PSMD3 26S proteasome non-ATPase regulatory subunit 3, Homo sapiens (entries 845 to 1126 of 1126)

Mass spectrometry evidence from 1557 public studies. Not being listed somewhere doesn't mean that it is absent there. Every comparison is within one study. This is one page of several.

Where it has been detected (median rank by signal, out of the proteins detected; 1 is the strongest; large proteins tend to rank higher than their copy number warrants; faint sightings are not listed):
- MCF7-TR cells  rank 860 of 1300 (1 study)
- Huh7 cells (Homo sapiens with Zika virus)  rank 1000 of 1800 (1 study)
- colon submucosa/wall  rank 1300 of 3000 (1 study)
- gingival crevicular fluid (Homo sapiens with microbial community)  rank 1200 of 2500 (1 study)
- ovary  rank 1500 of 3600 (2 studies, 1000 to 1900)
- infected red blood cells (Plasmodium falciparum with Homo sapiens)  rank 1100 of 1900 (1 study)
- Huh7 cells (Homo sapiens with Poliovirus)  rank 1000 of 1800 (1 study)
- glomerulus  rank 1100 of 1900 (3 studies, 980 to 1200)
- thrombus  rank 1000 of 1800 (2 studies, 600 to 1500)
- amnion  rank 1200 of 2100 (1 study)
- surgical drain fluid  rank 1000 of 1700 (1 study)
- BeWo b30 cells  rank 1600 of 4000 (1 study)
- MDA-MB-436 cells  rank 1000 of 1600 (1 study)
- lung airway cells  rank 990 of 1500 (1 study)
- infrarenal aorta  rank 1200 of 2300 (1 study)
- IMR-32 cells  rank 1500 of 3200 (1 study)
- bile  rank 1200 of 2000 (2 studies, 1100 to 1200)
- white matter  rank 1500 of 3100 (4 studies, 610 to 1600)
- HSC-6 cells  rank 1600 of 3200 (1 study)
- thyroid  rank 1200 of 1900 (3 studies, 1100 to 1300)
- stem cell-derived islets  rank 1900 of 4700 (1 study)
- VL-17A cells  rank 2200 of 6100 (1 study)
- motor cortex  rank 1600 of 3000 (1 study)
- urine  rank 1400 of 2300 (1 study)
- 1411H cells  rank 1300 of 2100 (1 study)
- HCT-15 cells  rank 2300 of 5900 (2 studies, 580 to 4000)
- temporal artery  rank 2000 of 4200 (1 study)
- AML blasts  rank 2300 of 5800 (2 studies, 860 to 3800)
- occipital artery  rank 2100 of 4200 (1 study)
- mammary xenograft tumor (Homo sapiens with Mus musculus)  rank 3400 of 8100 (1 study)
- aortic valve  rank 2400 of 3800 (1 study)

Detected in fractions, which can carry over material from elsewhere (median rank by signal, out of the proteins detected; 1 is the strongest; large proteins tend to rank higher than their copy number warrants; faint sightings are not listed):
- breast cancer bone metastatic cells, Dact1 condensates  rank 19 of 1100 (1 study)
- RT4 cells, amyloid fraction  rank 42 of 1300 (1 study)
- HT-1197 cells, amyloid fraction  rank 68 of 1500 (1 study)
- IMR-90 cells, soluble fraction  rank 170 of 7100 (1 study)
- fetal cortex cerebroids, insoluble extracellular matrix fraction  rank 110 of 2500 (1 study)
- K562 cells, NP-40-soluble fraction  rank 180 of 5400 (1 study)
- iPSC-derived cortical neurons, insoluble fraction  rank 160 of 3200 (1 study)
- HIPEC cells, extracellular vesicles (Homo sapiens with Human betaherpesvirus 5)  rank 140 of 2300 (1 study)
- MT-2 cells, culture medium (Homo sapiens with human T-lymphotropic virus 1)  rank 97 of 830 (1 study)
- K562 cells, lysosomal insoluble fraction  rank 210 of 3600 (1 study)
- breast fibroblasts, extracellular vesicles  rank 120 of 1100 (1 study)
- red blood cells, membranes  rank 120 of 1100 (1 study)
- Huh7 cells, cytoplasm  rank 270 of 5700 (1 study)
- fibroblasts, cytosol (Homo sapiens with Murine respirovirus)  rank 290 of 5900 (1 study)
- primary NK cells, extracellular vesicles  rank 160 of 1700 (1 study)
- KE-37 cells, centrosomes  rank 210 of 3000 (1 study)
- fibroblasts, cytosol  rank 310 of 6100 (1 study)
- IMR-90 cells, insoluble fraction  rank 350 of 7300 (1 study)
- HEK293 cells, polysome fractions 9-10  rank 220 of 2900 (1 study)
- LAPC-4 cells, extracellular vesicles  rank 320 of 5600 (1 study)
- L363 cells, cell surface  rank 240 of 3000 (1 study)
- HIPEC cells, extracellular vesicles  rank 210 of 2200 (1 study)
- DiFi cells, extracellular nanoparticles  rank 160 of 1300 (1 study)
- HEK293T cells, extracellular vesicles  rank 210 of 2100 (3 studies, 200 to 720)
- ARH-77 cells, cell surface  rank 230 of 2500 (1 study)
- HEK293 cells, cytosol  rank 280 of 3500 (1 study)
- HEK293T cells, microsomes  rank 380 of 6400 (1 study)
- virions (Zaire ebolavirus with Homo sapiens)  rank 270 of 3300 (1 study)
- HEK293 cells, polysome fractions 11-20  rank 230 of 2300 (1 study)
- SH-SY5Y cells, extracellular neuromelanin-like granules  rank 210 of 1900 (1 study)
- HEK293F cells, cytoplasm  rank 370 of 5700 (1 study)
- MDA-MB-231 cells, sheddome supernatant  rank 220 of 2100 (1 study)
- breast adipose tissue, extracellular vesicles  rank 230 of 2300 (1 study)
- metastatic melanoma tissue, extracellular vesicles  rank 380 of 6000 (1 study)
- Jurkat cells, extracellular vesicles  rank 280 of 3100 (2 studies, 240 to 310)
- K562 cells, extracellular vesicles  rank 210 of 1700 (2 studies, 190 to 230)
- Expi293F cells, extracellular vesicles  rank 270 of 2900 (1 study)
- melanoma cells, 40S ribosomal subunits  rank 110 of 460 (1 study)
- HBEC34-KT cells, culture medium  rank 380 of 5000 (1 study)
- AMO-1 cells, cell surface  rank 280 of 2600 (3 studies, 140 to 510)
- naive pluripotent stem cells, chromatin  rank 410 of 5600 (1 study)
- PANC-1 cells, extracellular vesicles  rank 290 of 2500 (1 study)
- C-33 A cells, cytoplasm  rank 280 of 2300 (1 study)
- MIHA cells, extracellular vesicles  rank 250 of 1800 (1 study)
- RPMI 8226 cells, cell surface  rank 320 of 2900 (2 studies, 260 to 370)
- HCT116 cells, cytoplasm  rank 320 of 3000 (2 studies, 290 to 360)
- LNCaP cells, extracellular vesicles  rank 370 of 3800 (1 study)
- MOLM-14 cells, extracellular vesicles  rank 320 of 2800 (1 study)
- SUIT-2 cells, culture medium  rank 260 of 1900 (1 study)
- brain microvascular endothelial cells, extracellular vesicles  rank 290 of 2200 (2 studies, 230 to 340)
- pancreatic cancer cell lines, culture medium  rank 400 of 4100 (1 study)
- MM.1S cells, cell surface  rank 330 of 2900 (1 study)
- NCI-H358 cells in decellularized lung scaffold, extracellular matrix extract (Homo sapiens with Rattus norvegicus)  rank 340 of 3000 (1 study)
- nasal epithelial cells, mucus  rank 400 of 4000 (1 study)
- cancer-associated fibroblasts, culture medium  rank 400 of 4100 (1 study)
- virions (Human betaherpesvirus 5 with Homo sapiens)  rank 300 of 2300 (2 studies, 240 to 360)
- H522 cells, culture medium  rank 220 of 1300 (1 study)
- HEK293 cells, soluble fraction  rank 420 of 4300 (1 study)
- SW480 cells, extracellular vesicles  rank 300 of 2000 (1 study)
- fetal cortex cerebroids, soluble ECM fraction  rank 350 of 2800 (1 study)
- MDA-MB-231 cells, cytosol  rank 430 of 4200 (1 study)
- MHCC97L cells, extracellular vesicles  rank 260 of 1500 (1 study)
- PC-3 cells, extracellular vesicles  rank 410 of 3600 (1 study)
- cerebral cortex, synaptoneurosomes  rank 500 of 5400 (1 study)
- endothelial cells, extracellular vesicles  rank 230 of 1100 (1 study)
- HEK293T cells, FUS droplets  rank 340 of 2400 (1 study)
- SK-OV-3 cells, extracellular vesicles  rank 240 of 1200 (1 study)
- colorectal cancer cell lines, culture medium  rank 440 of 4100 (1 study)
- foreskin fibroblasts, nucleus  rank 460 of 4500 (1 study)
- cingulate gyrus, sarkosyl-insoluble fraction  rank 230 of 1100 (1 study)
- AC16 cells, extracellular vesicles  rank 320 of 2000 (1 study)
- SUM159PT cells, lipid droplets  rank 180 of 620 (1 study)
- MDA-MB-231 cells, culture medium  rank 380 of 2800 (2 studies, 370 to 400)
- kidney organoids, extracellular matrix  rank 440 of 3500 (1 study)
- kidney organoids, cellular fraction  rank 470 of 4100 (1 study)
- brain microvascular endothelial cells, extracellular vesicles (Homo sapiens with Escherichia coli)  rank 260 of 1200 (1 study)
- MCF-7 cells, extracellular vesicles  rank 340 of 2100 (3 studies, 190 to 360)
- HEK293F cells, cytosol  rank 400 of 2900 (1 study)
- MDA-MB-468 cells, culture medium  rank 370 of 2400 (1 study)
- SiHa cells, cytoplasm  rank 350 of 2200 (1 study)
- lung cancer cell lines, culture medium  rank 500 of 4100 (1 study)
- angular gyrus, sarkosyl-insoluble fraction  rank 670 of 7500 (1 study)
- KOPN-8 cells, cell surface  rank 360 of 2100 (1 study)
- T128 cells, cell surface  rank 410 of 2800 (1 study)
- ASC52telo cells, extracellular vesicles  rank 480 of 3700 (1 study)
- spinal cord, synaptoneurosomes  rank 580 of 5500 (1 study)
- HEK293 cells, culture medium  rank 400 of 2500 (1 study)
- MHCCLM3 cells, extracellular vesicles  rank 320 of 1500 (1 study)
- HCT116 cells, nucleus  rank 490 of 3500 (3 studies, 190 to 920)
- cerebral cortex, sarkosyl-insoluble fraction  rank 360 of 1800 (1 study)
- BEAS-2B cells, cytoplasm  rank 520 of 3800 (1 study)
- HEK293T cells, REEP5-positive ER membrane vesicles  rank 510 of 3700 (1 study)
- vascular smooth muscle cells, extracellular vesicles  rank 400 of 2300 (2 studies, 220 to 590)
- fetal cortex cerebroids, cellular CHAPS-soluble fraction  rank 440 of 2700 (1 study)
- bronchial epithelial cells, mucus  rank 540 of 4000 (1 study)
- liver, microsomes  rank 540 of 3800 (1 study)
- JEG-3 cells, extracellular vesicles  rank 350 of 1600 (1 study)
- engineered vascular tissue, ECM-enriched extract (guanidine)  rank 800 of 7800 (1 study)
- fibroblasts, nucleus (Homo sapiens with Murine respirovirus)  rank 740 of 6600 (1 study)
- HUVEC, culture medium  rank 510 of 3100 (1 study)
- BEL-1 cells, cell surface  rank 440 of 2300 (1 study)
- BLaER1 cells, chromatin  rank 640 of 4800 (1 study)
- MIA PaCa-2 cells, membranes  rank 440 of 2300 (1 study)
- fibroblasts, nucleus  rank 760 of 6600 (1 study)
- BV-173 cells, cell surface  rank 470 of 2500 (1 study)
- HCT116 cells, extracellular vesicles  rank 410 of 1800 (1 study)
- MDA-MB-231 cells, extracellular vesicles  rank 410 of 1800 (2 studies, 370 to 440)
- K562 cells, lysosomes  rank 580 of 3700 (1 study)
- foreskin fibroblasts, cytoplasm  rank 760 of 5900 (1 study)
- H2228 cells, culture medium  rank 360 of 1300 (1 study)
- fibroblasts, organelles  rank 830 of 6700 (1 study)
- KG-1a cells, SMA-resistant membranes  rank 520 of 2700 (1 study)
- HEK293F cells, nucleus  rank 730 of 5100 (1 study)
- H1975 cells, culture medium  rank 350 of 1200 (1 study)
- EBV B lymphoblastoid cells, cell surface  rank 530 of 2700 (1 study)
- MEG-01 cells, secretome  rank 500 of 2300 (1 study)
- RKO cells, culture medium  rank 490 of 2200 (1 study)
- 16HBE14o- cells, microvesicles  rank 660 of 3800 (1 study)
- engineered vascular tissue, soluble extract  rank 960 of 8100 (1 study)
- glioblastoma cells, culture medium  rank 520 of 2400 (1 study)
- LoVo cells, extracellular vesicles  rank 480 of 2000 (1 study)
- iPSC-derived astrocytes, culture medium  rank 620 of 3100 (1 study)
- RL95-2 cells, extracellular vesicles  rank 420 of 1400 (1 study)
- fibroblasts, organelles (Homo sapiens with Murine respirovirus)  rank 920 of 6700 (1 study)
- myotubes, culture medium  rank 560 of 2500 (1 study)
- trophectoderm stem cells, nanovesicles  rank 520 of 2100 (1 study)
- RS4;11 cells, cell surface  rank 600 of 2600 (1 study)
- iPSC-derived astrocytes, extracellular vesicles (Homo sapiens with JC polyomavirus)  rank 700 of 3600 (1 study)
- HPDE cells, culture medium  rank 520 of 2000 (1 study)
- U937 cells, culture medium  rank 540 of 2100 (1 study)
- COLO 205 cells, extracellular vesicles  rank 540 of 2100 (1 study)
- trophectoderm stem cells, extracellular vesicles  rank 570 of 2300 (1 study)
- HUVEC, extracellular matrix deposit  rank 500 of 1700 (1 study)
- SU-DHL-5 cells, chromatin  rank 700 of 3400 (1 study)
- LS1034 cells, culture medium  rank 920 of 5700 (1 study)
- pancreatic stellate cells, culture medium  rank 570 of 2100 (1 study)
- HT-29 cells, extracellular vesicles  rank 610 of 2300 (1 study)
- Caco-2 cells, culture medium  rank 590 of 2200 (1 study)
- angular gyrus, Sarkosyl-soluble fraction  rank 810 of 4000 (1 study)
- NCI-H358 tumoroids, extracellular matrix extract  rank 640 of 2500 (1 study)
- MIA PaCa-2 cells, culture medium  rank 650 of 2600 (2 studies)
- cerebral cortex, microvessels  rank 1000 of 6100 (1 study)
- MDA-MB-231 cells, nucleus  rank 890 of 4600 (1 study)
- HCT116 cells, culture medium  rank 650 of 2500 (1 study)
- iPSC-derived cardiac fibroblast matrix, decellularized extracellular matrix  rank 1000 of 5700 (1 study)
- fibroblasts, mitochondria-enriched membranes  rank 760 of 3100 (1 study)
- 16HBE14o- cells, microvesicles (Homo sapiens with Mycobacteroides abscessus)  rank 920 of 4500 (1 study)
- pancreatic ductal adenocarcinoma cells, secretome  rank 760 of 3100 (1 study)
- HNSCC cell lines, culture medium  rank 750 of 3000 (1 study)
- iPSC-derived astrocytes, extracellular vesicles  rank 840 of 3600 (1 study)
- REH cells, cell surface  rank 670 of 2300 (1 study)
- A549 cells, late endosomes (Homo sapiens with Influenza A virus)  rank 1200 of 7200 (1 study)
- HCT116 cells, membranes  rank 800 of 3100 (2 studies, 670 to 940)
- A549 cells, early endosomes (Homo sapiens with Influenza A virus)  rank 1300 of 7400 (1 study)
- PANC-1 cells, culture medium  rank 780 of 2800 (1 study)
- NGP cells, plasma membrane  rank 1100 of 5500 (1 study)
- U2OS cells, mitochondria-enriched membranes  rank 930 of 3900 (1 study)
- rhabdomyosarcoma cells, membranes  rank 1000 of 4500 (1 study)
- KM12L4a cells, culture medium  rank 820 of 2700 (1 study)
- U2OS cells, nucleus  rank 880 of 3100 (1 study)
- SW480 cells, culture medium  rank 960 of 3700 (2 studies, 510 to 1400)
- retina, lysis buffer extract  rank 1100 of 4400 (1 study)
- retina, RIPA buffer extract  rank 1100 of 4600 (1 study)
- PC-3 cells, membranes  rank 1200 of 4600 (1 study)
- NB-EBC1 cells, plasma membrane  rank 1200 of 5000 (1 study)
- white matter, extracellular vesicles  rank 1000 of 3500 (1 study)
- brain white matter, myelin  rank 1200 of 4600 (1 study)
- neuroblastoma xenograft, plasma membrane  rank 1200 of 4300 (1 study)
- SH-SY5Y cells, plasma membrane  rank 1400 of 4600 (1 study)

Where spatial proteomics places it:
- proteasome  U2OS cells, Flp-In 293 cells, HEK293 cells, iPSC-CMs, CFBE41o- cells, A549 cells
- cytosol  NCI-H1568 cells, NCI-H1975 cells, NCI-H2009 cells, NCI-H727 cells, HFFF2 cells, THP-1 cells, iNeurons

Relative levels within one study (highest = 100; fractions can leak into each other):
- HBMEC/ciB cells plasma membrane 100, HBMEC/ciB cells crude membranes 83, hCMEC/D3 cells crude membranes 47, hCMEC/D3 cells plasma membrane 44
- liver sinusoidal endothelial cells 100, hepatic stellate cells 89, hepatocytes 71, Kupffer cells 34
- RKO cells 100, induced pluripotent stem cells 89, HT-29 cells 55
- KOPN-8 cells cell surface 100, BEL-1 cells cell surface 69, EBV B lymphoblastoid cells cell surface 57, BV-173 cells cell surface 55, down to SEM cells cell surface 26
- SW1990 cells 100, MIA PaCa-2 cells 66, HPAC cells 62, Panc 10.05 cells 48, down to PANC-1 cells 33
- GIN31 cells 100, GIN8 cells 73, astrocytes 49, GIN28 cells 46
- GIN28 cells membranes 100, astrocytes membranes 70, GIN8 cells membranes 63, GIN31 cells membranes 47
- PANC-1 cells 100, PANC-1 and stellate cell co-culture 100, pancreatic stellate cells 31
- SK-OV-3 cells 100, JHOC-5 cells 84, A2780 cells 75, ES-2 cells 71, down to KURAMOCHI cells 47
- reticulocytes 100, bone marrow reticulocytes 70, red blood cells 49
- fractions of neural stem cells: cytosol 100, whole 93, nucleus 31
- T47D cells mitochondria 100, MDA-MB-231 cells mitochondria 93, MCF-12F cells mitochondria 8
- fractions of MDA-MB-231 cells: small extracellular vesicles 100, large extracellular vesicles 76, blebbisomes 59, motile vesicles 39

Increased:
- human 22Rv1 prostate cancer cells | PeS-9 (4 µM, 48 h) vs DMSO vehicle | 3.2× (n=3)
- extracellular vesicles isolated from the interstitium of human colon tissue | colon tumour vs non-tumour mucosa | 2.3× (n=10)
- 10-week cortical organoids differentiated from human induced pluripotent stem cells vs human induced pluripotent stem cells (UCLiOO017-A-1 line) | cortical organoids (IDMA medium) vs undifferentiated iPSCs | 1.8× (n=3)
- crude chromatin fraction of human HEK293 cells | heat shock vs control | 4.2× (n=3)
- crude chromatin fraction of human HEK293 cells | heat shock followed by recovery vs control | 3.4× (n=3)
- urea-soluble insoluble fraction of human HEK293 cells transfected with huntingtin exon 1 constructs | Httex1 72Q-GFP vs GFP alone | 8.2× (n=3)
- mitochondria isolated from human HEK293 cells | MG132 vs untreated, in wild type | 1.7× (n=3)
- human HEK293T cells | MG132 vs DMSO in cysteine-free medium | 1.9× (n=4)
- lysosomes isolated by Lyso-IP from human K562 CRISPRi cells (total lysosomal extract) | ATP6V1E1 knockdown vs non-targeting control | 1.4× (n=3)
- immortalized human KM155C25 skeletal muscle satellite cells | differentiation day 4 (96 h) vs proliferating myoblasts (day -1) | 1.4× (n=3)
- fresh-frozen tumour tissue from patients with liver or bile duct cancers | hepatocellular carcinoma vs intrahepatic cholangiocarcinoma on normal liver | 2.7× (n=6)
- RIPA-insoluble protein fraction of human liver tissue | severe alcohol-related hepatitis vs healthy liver | 1.7× (n=11)
- human MDA-MB-435 cells | CPYPP (10 µM, 24 h) vs untreated | 1.9× (n=2)
- human ReNcell neural stem cells differentiated into neurons | day 18 vs day 0 of neuronal induction, 3D culture | 1.3× (n=2)
- sputum of people with cystic fibrosis | ELX/TEZ/IVA treatment vs baseline before treatment | 1.6× (n=23)
- formalin-fixed paraffin-embedded testis biopsies from men with azoospermia | Sertoli cell only syndrome vs obstructive azoospermia with normal spermatogenesis | 2.7× (n=9)
- PMA-differentiated human THP-1 macrophages | MVA infection with cytosine arabinoside (12 h) vs mock-infected (12 h) | 1.3× (n=2)
- chromatin fraction of human U2OS ARH3 knockout cells | olaparib vs DMSO, both ARH3 knockout with 90 min H2O2 | 1.6× (n=4)

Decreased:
- secreted proteins in conditioned medium of cultured human cells | STM METTL3 inhibitor vs DMSO | 1.6× (n=4)
- esophageal biopsies from humans | Barrett's esophagus vs normal esophagus | 1.6× (n=5)
- human HMC3 microglial cells | narciclasine (24 h) vs DMSO | 1.8× (n=3)
- human HMC3 microglial cells | Torin2 (24 h) vs DMSO | 1.6× (n=3)
- human HT-29 colorectal adenocarcinoma cells | 50 µM mitragynine (24 h) vs DMSO vehicle | 2.1× (n=5)
- human Ff-I01 iPSCs differentiated into hepatocyte-like cells in 2D culture | day 7 of differentiation vs day 0 iPSCs | 1.3× (n=3)
- human Ff-I01 iPSCs differentiated into hepatocyte-like cells in 2D culture | day 9 of differentiation vs day 0 iPSCs | 1.4× (n=3)
- human Ff-I01 iPSCs differentiated into hepatocyte-like cells in 2D culture | day 11 of differentiation vs day 0 iPSCs | 1.4× (n=3)
- human Ff-I01 iPSCs differentiated into hepatocyte-like cells in 2D culture | day 13 of differentiation vs day 0 iPSCs | 1.7× (n=3)
- human Ff-I01 iPSCs differentiated into hepatocyte-like cells in 2D culture | day 17 of differentiation vs day 0 iPSCs | 1.9× (n=2)
- mitochondria isolated from COX4I1-knockout human MOLM-13 leukemia cells | wild-type COX4I1 cDNA vs empty vector | 1.3× (n=3)
- single human PC3 prostate cancer cells | cisplatin-induced drug-resistant cells vs parental | 1.5× (n=72)
- human erythrocytes isolated from peripheral blood vs human circulating reticulocytes isolated from peripheral blood | erythrocytes vs circulating reticulocytes | 1.9× (n=4)
- erythrocyte membrane vesicles from human donor erythrocytes, purified by ultracentrifugation on a citrate cushion | blood frozen at -80 °C for 21 days vs fresh, ultracentrifuged vesicles | 14× (n=3)

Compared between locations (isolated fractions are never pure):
- extracellular vesicles isolated by density gradient from postmortem brain tissue of individuals with Alzheimer's disease | density fraction 4 (endo-lysosomal-enriched EVs) vs fraction 1 (plasma membrane-enriched EVs) | 1.5× higher (n=8)
- extracellular vesicles isolated by density gradient from postmortem brain tissue of individuals with Alzheimer's disease | density fraction 8 vs fraction 1 | 2.2× higher (n=5)
- Homo sapiens CD4+ T cells | nucleus vs cytosol, resting cells | 3.7× lower (n=3)
- Homo sapiens CD4+ T cells | membrane/organelle fraction vs cytosol, resting cells | 2.1× lower (n=3)
- Homo sapiens cultured cells | nucleus vs cytoplasm in mock-infected cells | 9.5× lower (n=4)
- conditioned medium of human DiFi colorectal cancer cells | supermeres vs extracellular vesicle pellet, 2D culture | 19× lower (n=3)
- conditioned medium of human DiFi colorectal cancer cells | supermeres vs extracellular vesicle pellet, 3D culture | 6.9× lower (n=3)
- laser-capture microdissected formalin-fixed lung tissue from humans | epithelium overlying fibroblastic foci vs IPF alveoli | 2.7× higher (n=11)
- laser-capture microdissected formalin-fixed lung tissue from humans | fibroblastic foci vs IPF alveoli | 1.7× higher (n=12)
- Homo sapiens foreskin fibroblasts | nuclear vs cytoplasmic fraction, mock-infected | 2.4× higher (n=3)
- Homo sapiens plasma membrane | HBMEC/ciB vs hCMEC/D3 plasma membrane | 2.2× higher (n=3)
- Homo sapiens HEK293F cells | nuclear fraction vs cytoplasmic fraction | 1.8× lower (n=4)
- human HEK293T cells expressing cleavable epitope-tagged REEP5 | microsomes vs cell lysate | 1.4× higher (n=3)
- human HEK293T cells expressing cleavable epitope-tagged SEC61b | microsomes vs cell lysate | 1.5× higher (n=3)
- Homo sapiens | HT-29 cells vs iPSCs | 1.6× lower (n=3)
- Homo sapiens | Huh-7 Lunet hepatoma cells vs HEK293 cells | 1.5× lower (n=4)
- extracellular vesicles from human MDA-MB-231 breast cancer cells | MoVes vs small EVs | 2.4× lower (n=3)
- human neural stem cells | nucleus vs whole cell input | 2.9× lower (n=4)
- human neural stem cells | nucleus vs cytosol | 3.3× lower (n=4)
- Homo sapiens | PC3 vs 22RV1 cells, both vehicle controls in full medium | 2.4× higher (n=2)
- human SW480 colorectal cancer cells | small extracellular vesicles vs cell lysate | 3.5× lower (n=3)
- human SW480 colorectal cancer cells | large extracellular vesicles vs cell lysate | 2.5× lower (n=3)
- human SW620 colorectal cancer cells | large extracellular vesicles vs cell lysate | 5.1× lower (n=3)

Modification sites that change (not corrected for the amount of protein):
- K14 acetylation (O43242): human HAP1 cells | HDAC3 knockout with catalytically inactive HDAC3 vs wild type | 1.6× higher (n=3)
- K404 acetylation (O43242): human HAP1 cells | HDAC3 knockout with catalytically inactive HDAC3 vs wild type | 1.4× higher (n=3)
- K54 ubiquitylation (GlyGly on lysine) (O43242): left atrial appendage tissue of patients undergoing cardiac valve surgery | atrial fibrillation vs sinus rhythm | 2.2× lower (n=3)
- S415 phosphorylation (O43242): human cardiac myocytes (HCM) in culture | 10% serum (10 min) vs untreated | 9.3× lower (n=4)
- S418 phosphorylation (O43242): human cardiac myocytes (HCM) in culture | 10% serum (10 min) vs untreated | 2× lower (n=4)
- S430 phosphorylation (O43242): human BT-474 cells | 10% serum (10 min) vs untreated | 1.9× higher (n=4)
- S47 phosphorylation (O43242): human foreskin fibroblast HFF-1 cells | monkeypox virus infection (24 h) vs mock | 4.4× higher (n=5)
- S47 phosphorylation (O43242): human PANC-1 pancreatic carcinoma cells | vvDD-IL2 vaccinia virus infection vs mock | 1.3× higher (n=4)
- S6 phosphorylation (O43242): human BL-2 Burkitt lymphoma cells | 30 min anti-IgM stimulation vs unstimulated, both with DMSO solvent | 1.3× higher (n=2)
- S6 phosphorylation (O43242): human retinal pigment epithelial cells | USP7 inhibitor (2 h) vs untreated | 1.5× higher (n=3)
- S6 phosphorylation (O43242): human retinal pigment epithelial cells | okadaic acid vs untreated | 2.1× higher (n=3)
- T43 phosphorylation (O43242): human PANC-1 pancreatic carcinoma cells | vvDD-IL2 vaccinia virus infection vs mock | 1.4× higher (n=4)